## Ssr3, Translocon-associated protein subunit gamma in Mus musculus

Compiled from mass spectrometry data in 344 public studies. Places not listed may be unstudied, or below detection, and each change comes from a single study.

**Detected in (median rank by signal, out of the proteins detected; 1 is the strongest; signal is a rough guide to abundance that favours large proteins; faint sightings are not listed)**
Paneth cells (Mus musculus with Salmonella enterica) [#200 of 4600 (1 study)]
Paneth cells [#220 of 4600 (1 study)]
hematopoietic progenitor cells [#270 of 6600 (1 study)]
spinal cord stem cell cultures [#310 of 7700 (1 study)]
pancreas [#370 of 7000 (3 studies, 200 to 1400)]
blood basophils [#360 of 3700 (1 study)]
spinal cord macrophages [#730 of 8400 (1 study)]
calvarial osteoblasts [#580 of 4800 (1 study)]
Hoxb8 progenitor cells [#580 of 4800 (1 study)]
γδT17 cells [#660 of 6100 (1 study)]
superior mesenteric artery [#420 of 2400 (1 study)]
gastric epithelial cells [#590 of 4400 (1 study)]
Hepa 1-6 cells [#800 of 7800 (1 study)]
cortical GFP-negative cells [#560 of 3200 (1 study)]
colon epithelial cells [#690 of 4700 (3 studies, 350 to 4500)]
tenocytes [#870 of 6200 (1 study)]
prostate [#620 of 3100 (2 studies, 590 to 650)]
Hoxb8-derived neutrophils [#730 of 3900 (1 study)]
stomach [#1100 of 8000 (2 studies, 700 to 1500)]
pancreatic islets [#1000 of 7000 (4 studies, 610 to 1400)]
bone marrow neutrophils [#840 of 3700 (2 studies, 800 to 880)]
primary hepatocytes [#1000 of 4900 (2 studies, 560 to 1400)]
embryonic fibroblasts [#1200 of 6400 (17 studies, middle half 970 to 1800)]
hepatocytes [#1200 of 6600 (3 studies, 1100 to 1900)]
small intestine epithelium [#950 of 4200 (2 studies, 760 to 1100)]
MIN6 cells [#800 of 3000 (1 study)]
BMA3.1A7 cells [#1200 of 5500 (1 study)]
IMG microglial cells [#1400 of 7700 (2 studies, 1100 to 1700)]
thoracic aorta [#1400 of 7900 (1 study)]
reticulocytes [#830 of 2700 (1 study)]
cardiac outflow tract [#1300 of 6200 (1 study)]
bone marrow-derived dendritic cells [#840 of 2600 (1 study)]
spleen [#1400 of 7500 (7 studies, 680 to 3300)]
submandibular gland [#1000 of 3900 (1 study)]
cardiac endothelial cells [#790 of 2100 (1 study)]
primary myoblasts [#1100 of 4100 (1 study)]
bone marrow-derived dendritic cells (Mus musculus with Murine coronavirus) [#880 of 2600 (1 study)]
primary neurons [#1700 of 9200 (1 study)]
granulosa cells [#1000 of 3200 (1 study)]
muscle stem cells [#1400 of 5900 (2 studies, 1300 to 1400)]
T cells [#1400 of 5700 (2 studies, 1200 to 1700)]
dorsal root ganglion [#1700 of 7900 (3 studies, 1300 to 3200)]
sublingual gland [#1200 of 3900 (1 study)]
liver [#1400 of 5000 (60 studies, middle half 940 to 2300)]
BV-2 cells [#1700 of 7100 (2 studies, 1400 to 2000)]
cardiomyocytes [#1500 of 5500 (1 study)]
ileum [#1600 of 6100 (1 study)]
GT1-7 cells [#1200 of 3700 (1 study)]
Neuro-2a cells [#1700 of 6900 (3 studies, 1400 to 2200)]
circle of Willis [#1300 of 4000 (1 study)]
pancreatic cancer cells [#1800 of 7100 (1 study)]
pulmonary artery smooth muscle cells [#990 of 2200 (1 study)]
pancreatic epithelial cells [#1500 of 5400 (1 study)]
RAW264.7 cells [#1600 of 5700 (2 studies, 1600 to 1700)]
paw skin [#1800 of 6900 (2 studies, 1700 to 1900)]
leukemia stem cells [#1700 of 6100 (2 studies, 1600 to 1800)]
neuroblastoma tumor [#2000 of 8200 (2 studies, 1600 to 2400)]
natural killer cells [#1500 of 4600 (2 studies, 410 to 2600)]
colon epithelium (Mus musculus with Citrobacter rodentium) [#1800 of 6300 (1 study)]
proximal colon [#1700 of 5900 (1 study)]
quadriceps muscle [#1400 of 3600 (2 studies, 1200 to 1500)]
sperm [#1300 of 3400 (2 studies, 1300 to 1400)]
bone marrow-derived macrophages [#1800 of 6300 (6 studies, 780 to 2500)]
microglia [#2000 of 7000 (5 studies, 690 to 2800)]
Hoxb8-FL cells [#1200 of 2600 (1 study)]
Hoxb8-derived macrophages [#1700 of 5100 (2 studies)]
cultured microglia [#2000 of 7000 (1 study)]
neural stem cells [#1900 of 6500 (2 studies, 1800 to 2100)]
intestine [#2100 of 7600 (3 studies, 1100 to 4100)]
colon [#1500 of 3900 (9 studies, middle half 760 to 1800)]
Th2 cells [#2000 of 7200 (1 study)]
liver sinusoidal endothelial cells [#1900 of 6500 (1 study)]
tibialis anterior muscle [#1300 of 3000 (1 study)]
distal colon [#1900 of 6000 (1 study)]
NIH-3T3 cells [#1900 of 5800 (4 studies, 1500 to 2400)]
jejunum [#2100 of 6700 (2 studies, 1700 to 2400)]
skin fibroblasts [#1900 of 5400 (1 study)]
osteoclasts [#1500 of 3400 (1 study)]
back skin [#1500 of 3600 (1 study)]
kidney glomerulus [#2400 of 8800 (1 study)]
lung tumor [#1900 of 5500 (1 study)]
subcutaneous white adipose tissue [#2200 of 6900 (2 studies, 1900 to 2400)]
skin [#2000 of 5500 (2 studies, 1200 to 2700)]
macrophages [#2000 of 5500 (2 studies, 1100 to 2800)]
muscle [#1600 of 3500 (2 studies, 1500 to 1700)]
naive CD4+ T cells [#1700 of 3800 (1 study)]
glomerulus [#2200 of 6300 (3 studies, 2100 to 4600)]
heart left ventricle [#1700 of 4000 (2 studies, 1500 to 2000)]
lung [#2100 of 6000 (8 studies, middle half 1600 to 2500)]
Y1 cells [#1600 of 3400 (1 study)]
fibroblasts [#2500 of 7900 (1 study)]
J774A.1 cells [#2200 of 5900 (1 study)]
abscess interface (Mus musculus with Staphylococcus aureus) [#1300 of 2200 (1 study)]
skeletal muscle [#1700 of 3800 (7 studies, 1100 to 3100)]
synovial fluid cells [#1600 of 3100 (1 study)]
sciatic nerve [#2400 of 7000 (3 studies, 1300 to 3100)]
CD8+ T cells [#2400 of 6800 (10 studies, middle half 1700 to 3100)]
kidney abscess (Mus musculus with Staphylococcus aureus) [#1300 of 2100 (1 study)]
embryonic cerebral cortex [#2300 of 6200 (2 studies, 1400 to 3200)]
KP-1 cells [#1800 of 3600 (1 study)]
CT26 cells [#1400 of 2100 (1 study)]
activated splenocytes [#2100 of 5000 (1 study)]
brain endothelial cells [#1700 of 3100 (1 study)]
cytotoxic T cells [#2500 of 6700 (4 studies, 1800 to 3000)]
lung neutrophils [#1900 of 3800 (1 study)]
alveolar macrophages [#1900 of 4000 (1 study)]
forepaw [#1800 of 3500 (1 study)]
CD4+ T cells [#2600 of 7100 (5 studies, 1600 to 4300)]
KPK cells [#1900 of 3700 (1 study)]
gastrocnemius muscle [#2100 of 4700 (2 studies, 1600 to 2700)]
tendon [#1900 of 3600 (1 study)]
aorta [#2200 of 4600 (2 studies, 1600 to 2700)]
cortical neurons [#2300 of 5400 (3 studies, 1900 to 4000)]
blood progenitor cells [#2900 of 8300 (1 study)]
Pfa1 embryonic fibroblasts [#1700 of 2800 (1 study)]
embryo [#2400 of 5400 (2 studies, 2400 to 2500)]
kidney [#2700 of 6800 (7 studies, 1500 to 6500)]
B cells [#2300 of 5000 (2 studies, 380 to 4300)]
oocytes [#2300 of 4700 (2 studies, 2100 to 2500)]
immortalized macrophages [#2400 of 4900 (1 study)]
Ba/F3 cells [#2500 of 5300 (2 studies, 2400 to 2500)]
MutuDC cells [#2700 of 6400 (1 study)]
lymph node fibroblastic reticular cells [#1800 of 2800 (1 study)]
nucleus pulposus [#2200 of 4300 (1 study)]
activated CD4+ T cells [#2300 of 4400 (1 study)]
dentate gyrus granule cell layer [#2100 of 3700 (1 study)]
brown adipose tissue [#2700 of 6000 (3 studies, 2100 to 3700)]
MH22a cells [#2800 of 6300 (1 study)]
epididymal white adipose tissue [#2600 of 5500 (4 studies, 2500 to 2900)]
immortalized bone marrow-derived macrophages [#2700 of 5700 (2 studies, 1900 to 3500)]
heart [#2500 of 4800 (7 studies, 1600 to 3800)]
forebrain [#3200 of 7600 (1 study)]
embryonic stem cells [#2900 of 6100 (11 studies, middle half 2300 to 3300)]
induced regulatory T cells [#2300 of 3800 (1 study)]
lineage-negative bone marrow cells [#2400 of 4000 (1 study)]
gonadal white adipocytes [#3400 of 7600 (1 study)]
testis [#3600 of 8500 (4 studies, 2900 to 5000)]
left ventricle [#2900 of 5100 (2 studies, 2800 to 3000)]
bone marrow monocytes [#2600 of 4100 (1 study)]
spermatogonia [#2800 of 4600 (1 study)]
pluripotent stem cells [#3500 of 7000 (1 study)]
hippocampus [#3200 of 6000 (5 studies, 1700 to 3400)]
hippocampal neurons [#3600 of 7300 (2 studies, 3100 to 4100)]
N9 microglia [#3400 of 6300 (1 study)]
cerebral cortex [#3700 of 7000 (3 studies, 3500 to 3900)]
brain [#3600 of 6900 (13 studies, middle half 2900 to 4200)]
cortical astrocytes [#3600 of 6500 (1 study)]
spinal cord neural stem cells [#3300 of 5400 (1 study)]
LLC cells [#3300 of 5500 (1 study)]
small cell lung cancer cells [#3400 of 5700 (1 study)]
right ventricle [#3200 of 4900 (1 study)]
hypothalamus [#3900 of 7100 (3 studies, 2100 to 4200)]
late 1-cell embryo [#3300 of 5200 (2 studies)]
NSC-34 cells [#3600 of 6300 (1 study)]
somites [#4200 of 7800 (1 study)]
MII oocytes [#3400 of 5200 (2 studies)]
AML cells [#3500 of 5600 (1 study)]
head [#3600 of 5800 (1 study)]
preosteoclasts [#3600 of 5600 (1 study)]
anterior presomitic mesoderm [#4300 of 7800 (1 study)]
B16 cells [#3700 of 5600 (1 study)]
activated B cells [#4300 of 7800 (2 studies)]
thalamus [#4600 of 8800 (1 study)]
prefrontal cortex [#3500 of 5100 (1 study)]
cerebellum [#3900 of 6000 (1 study)]
striatum [#4700 of 8300 (2 studies, 3600 to 5700)]
lymph node T cells [#4300 of 7000 (1 study)]
posterior presomitic mesoderm [#4600 of 7800 (1 study)]
E0771 cells [#4100 of 6000 (1 study)]
CGR8 cells [#4100 of 6000 (1 study)]
diaphragm [#4200 of 6100 (1 study)]
B16-F10 cells [#5100 of 7400 (1 study)]

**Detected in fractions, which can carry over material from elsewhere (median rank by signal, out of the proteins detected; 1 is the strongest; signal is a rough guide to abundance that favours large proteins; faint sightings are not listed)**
pancreas, peptide fraction (molecular weight cut-off filtrate) [#110 of 510 (1 study)]
brain microvessels, microvascular fragments [#640 of 9100 (1 study)]
mesothelial cells, membranes [#620 of 6000 (1 study)]
bone marrow, membranes [#750 of 8500 (1 study)]
GT1-7 cells, light organelle pellet [#510 of 3500 (1 study)]
GT1-7 cells, mitochondria [#620 of 3400 (1 study)]
bone marrow-derived dendritic cells, phagosomes [#580 of 2300 (1 study)]
embryonic stem cells, nucleus [#1000 of 6700 (1 study)]
liver, cytoplasm [#1000 of 6600 (1 study)]
bone marrow-derived macrophages, phagosomes [#580 of 2100 (1 study)]
liver, mitochondria [#660 of 2400 (3 studies, 230 to 710)]
liver, membranes [#870 of 3500 (1 study)]
liver, post-nuclear supernatant [#950 of 3800 (1 study)]
small intestinal epithelial cells, membranes [#1200 of 6400 (1 study)]
liver, nuclear extract [#1300 of 6500 (1 study)]
pluripotent stem cells, chromatin [#1300 of 5600 (1 study)]

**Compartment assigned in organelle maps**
endoplasmic reticulum and golgi apparatus [E14TG2a cells]
endoplasmic reticulum [cortical neurons]

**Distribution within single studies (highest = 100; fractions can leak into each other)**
liver 100, kidney 43, brain 36
dorsal root ganglion 100, paw skin 69, dorsal spinal cord 36, sciatic nerve 32
fractions of neural stem cells: nucleus 100, whole 57, cytosol 14
fractions of 4T1 cells: 2800 g pellet 100, large extracellular vesicles 31, blebbisomes 16, small extracellular vesicles 1

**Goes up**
activated vs naive, in primary B cells from mouse lymph nodes: 1.6-fold (n=3)
methyl beta-cyclodextrin (24 h) vs vehicle, in membrane fraction of bone marrow cells from INR leukemic mice cultured ex vivo: 1.6-fold (n=3)
interferon gamma vs untreated, in cultured Kras-driven mouse cancer cells (PMXS vector control line): 1.4-fold (n=3)
CD3/CD28 activation for 24 h vs non-stimulated, empty vector, in primary CD4+ T cells from mice transduced with an empty vector: 1.7-fold (n=4)
wild-type C. rodentium-attached cells (6 dpi) vs uninfected, in EpCAM+ colonic epithelial cells sorted from distal colon of C57BL/6 mice: 1.4-fold (n=3)
CRM12 C. rodentium-attached cells (6 dpi) vs uninfected, in EpCAM+ colonic epithelial cells sorted from distal colon of C57BL/6 mice: 1.5-fold (n=3)
CYLD-deficient vs wild-type, day 3 of reprogramming, in mouse embryonic fibroblasts and early iPSC colonies during reprogramming with Yamanaka factors: 1.8-fold (n=3)
Apc/Smad4 intestinal cancer cachexia vs wild-type littermates, females, in liver of C57BL/6N-background mice: 1.3-fold (n=2)
Apc/Smad4 intestinal cancer cachexia vs wild-type littermates, males, in liver of C57BL/6N-background mice: 1.8-fold (n=2)
SEKI melanoma xenograft cachexia vs tumour-free controls, females, in liver of BALB/c nude mice: 1.4-fold (n=2)
p62 T352A knock-in vs p62 wild type, both with hepatocyte Atg7 knockout, in cytoplasmic fraction of livers from 3-month-old C57BL/6 mice: 1.7-fold
450 mOsm/l medium vs 350 mOsm/l control, both at 37 °C, in quiescent primary lung fibroblasts from mice, grown to confluence in culture: 1.6-fold (n=2)
cycloheximide vs control, in mouse NIH/3T3 fibroblasts: 1.5-fold (n=4)
24 h 2D culture of primary hepatocytes vs whole liver, in primary hepatocytes isolated from liver of adult male C57BL/6NTac mice and 2D-cultured vs liver of adult male C57BL/6NTac mice: 3.2-fold (n=8)
LPS vs untreated, in ROSA control knockout cells, in RAW264.7-Dox-Cas9 mouse macrophage cells with Cas9 induced by doxycycline: 1.5-fold (n=3)
Ube2h conditional knockout (Vav1-Cre) vs wild type, in sorted blood reticulocytes of mice: 1.5-fold (n=3)
Maea conditional knockout (Vav1-Cre) vs wild type, in sorted blood reticulocytes of mice: 1.7-fold (n=2)
Pkp2 conditional knockout vs control, in right ventricle of mice: 1.8-fold (n=5)
high-fat diet, L-NAME and chronic hypoxia vs standard chow diet, in right ventricle of adult mice: 1.6-fold (n=4)

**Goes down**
12 weeks high-fat diet vs chow diet, in wild type, in brown adipose tissue of mice: 1.8-fold (n=4)
day 3 vs day 0 of reprogramming, wild-type, in mouse embryonic fibroblasts and early iPSC colonies during reprogramming with Yamanaka factors: 1.9-fold (n=3)
Lrrc58 siRNA B vs scramble siRNA, in primary hepatocytes isolated from mouse liver, cultured: 1.7-fold (n=5)
LPS (12 h) vs untreated, in immortalised bone marrow-derived macrophages (iBMDM) from mice, control sgRNA: 1.6-fold (n=4)
LPS (6 h) vs untreated, in immortalized mouse macrophages (wild type): 1.7-fold (n=3)
hepatocyte-specific Atg7 knockout vs control, in cytoplasmic fraction of livers from 3-month-old C57BL/6 mice: 2-fold
hepatocyte Atg7 knockout with p62 S351A vs control, in cytoplasmic fraction of livers from 3-month-old C57BL/6 mice: 1.6-fold
32 °C vs 37 °C, both in 350 mOsm/l medium, in quiescent primary lung fibroblasts from mice, grown to confluence in culture: 2.1-fold (n=2)
day 21 vs day 7 of osteogenic differentiation, in matrix vesicles isolated from extracellular matrix of MC3T3-E1 mouse osteoblast cultures: 2.3-fold (n=3)
lean-mouse adipocyte EVs (ultracentrifugation) vs vehicle, in SILAC heavy-labelled mouse MIN6 insulinoma cells: 1.5-fold (n=4)
beta-cell Atg7 knockout vs littermate control, in islets of Langerhans from young adult mice: 1.6-fold (n=3)
14-week-old vs 4-week-old females, in sciatic nerve of C57BL/6J mice: 1.8-fold (n=3)

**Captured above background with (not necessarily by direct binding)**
astrocyte TurboID endfoot pull-down vs tdTomato control pull-down, both PBS-injected, in streptavidin pull-downs of biotinylated proteins from isolated cortical blood vessels of adult mice with astrocyte-specific AAV expression: quantified only in TurboID PBS (n=3)
UV cross-linked vs non-cross-linked, wild type, in RNA-bound peptides from brain cells of 12-week-old wild-type and R6/2 Huntington's disease model mice: 180-fold (n=5)
PSD95 intrabody-TurboID vs control TurboID, wild-type mice, 6 months, in biotinylated proteins captured from hippocampal CA1 pyramidal neurons of mice: 2.7-fold (n=4)
PSD95 intrabody-TurboID vs control TurboID, AppNL-G-F mice, 6 months, in biotinylated proteins captured from hippocampal CA1 pyramidal neurons of mice: 2.8-fold (n=4)
PSD95-TurboID in stratum oriens vs control TurboID, in biotinylated proteins captured from hippocampal CA1 of mice: 2.6-fold (n=4)

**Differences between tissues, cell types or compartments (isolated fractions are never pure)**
brain capillary fraction vs whole brain lysate, in Mus musculus: 3.8-fold higher (n=4)
dorsal spinal cord vs dorsal root ganglia, in Mus musculus: 2.6-fold lower (n=6)
kidney vs liver, ZT4, in Mus musculus nuclear extract: 2.9-fold lower (n=3)
kidney vs liver, ZT7, in Mus musculus nuclear extract: 6-fold lower (n=3)
liver vs brain, in Mus musculus: 2.8-fold higher (n=2)
lung vs liver, ZT7, in Mus musculus nuclear extract: 7.3-fold lower (n=3)
lung vs liver, ZT10, in Mus musculus nuclear extract: 5.2-fold lower (n=3)
nucleus vs cytosol, in mouse neural stem cells: 6.2-fold higher (n=4)

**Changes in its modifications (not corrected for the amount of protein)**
S105 phosphorylation (Q9DCF9): JAK2 V617F vs wild-type JAK2, both untreated, in mouse Ba/F3 pro-B cells expressing JAK2: 2-fold lower (n=4)
S105 phosphorylation (Q9DCF9): quizartinib (24 h) vs untreated, in mouse Ba/F3 cells expressing FLT3-ITD with the insertion in the juxtamembrane domain: 2-fold lower (n=4)
S105 phosphorylation (Q9DCF9): enalapril and metoprolol vs saline, in sham-operated mice, in left ventricle tissue of adult mice: 2.5-fold lower (n=6)
S105 phosphorylation (Q9DCF9): high KCl (56 mM, 5 min) vs low KCl (5.6 mM, 5 min), in cultured hippocampal neurons from mouse embryos (DIV21): 1.5-fold higher (n=4)
S105 phosphorylation (Q9DCF9): Fgfr2 lacking exon 18 overexpression vs GFP, in mouse NMuMG mammary epithelial cells stably expressing the indicated construct: 2-fold higher (n=4)
S105 phosphorylation (Q9DCF9): Fgfr2 lacking exon 18 vs full-length Fgfr2, in mouse NMuMG mammary epithelial cells stably expressing the indicated construct: 2.8-fold higher (n=4)
S11 phosphorylation (Q9DCF9): pilocarpine-induced status epilepticus vs mock treatment, both 4 h after, diazepam given to both, in hippocampus of adult male C57BL/6N mice: 1.8-fold higher (n=4)
S11 phosphorylation (Q9DCF9): pilocarpine-induced status epilepticus vs mock treatment, both 24 h after, diazepam given to both, in hippocampus of adult male C57BL/6N mice: 1.4-fold higher (n=4)